## MYH1 – Myosin-1, Sus scrofa [Q9TV61]

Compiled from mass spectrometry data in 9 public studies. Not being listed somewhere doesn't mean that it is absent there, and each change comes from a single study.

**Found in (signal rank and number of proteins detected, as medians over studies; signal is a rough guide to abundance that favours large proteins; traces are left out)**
  skeletal muscle (thigh) | rank 1 of 1700 (1 study)
  skeletal muscle (upper arm) | rank 1 of 1600 (1 study)
  vocal fold | rank 1 of 1600 (1 study)
  longissimus dorsi muscle | rank 7 of 5100 (1 study)
  skeletal muscle | rank 8 of 1800 (4 studies, 1 to 8)
  triceps brachii muscle | rank 7 of 950 (1 study)
  biceps femoris muscle | rank 11 of 910 (1 study)
  skeletal muscle | rank 19 of 780 (1 study)
  fermented sausage (Sus scrofa with Lactococcus lactis) | rank 64 of 1900 (1 study)
  heart | rank 370 of 2400 (1 study)

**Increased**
  longissimus dorsi muscle of large-body Lijiang pigs | 6 months vs 0 months old, large-body Lijiang pigs | 8.1× (n=3)
  longissimus dorsi muscle of small-body Lijiang pigs | 6 months vs 0 months old, small-body Lijiang pigs | 5× (n=3)

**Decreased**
  skeletal muscle of domestic pigs | DMD exon 52 deletion vs wild type, younger than 1 week | 2.3× (n=4)
  skeletal muscle (tibialis cranialis) of 3.5-month-old pigs | Duchenne muscular dystrophy model (DMD exon 52 deletion) vs wild type | 2.1× (n=3)